usp39, Ubiquitin carboxyl-terminal hydrolase 39 in Danio rerio

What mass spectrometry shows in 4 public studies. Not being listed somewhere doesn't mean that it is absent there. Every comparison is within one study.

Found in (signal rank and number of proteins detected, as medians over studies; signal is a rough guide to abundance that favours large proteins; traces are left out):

larva [rank 2500 of 6000 (1 study)]
PAC2 cells [rank 2600 of 6400 (1 study)]
larval trunk [rank 2800 of 5700 (1 study)]
sperm [rank 2900 of 4700 (1 study)]

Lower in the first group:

day 28 (late stationary phase) vs day 4 (early exponential phase), in zebrafish PAC2 embryonic cell line cultured cells: 1.5-fold (n=3)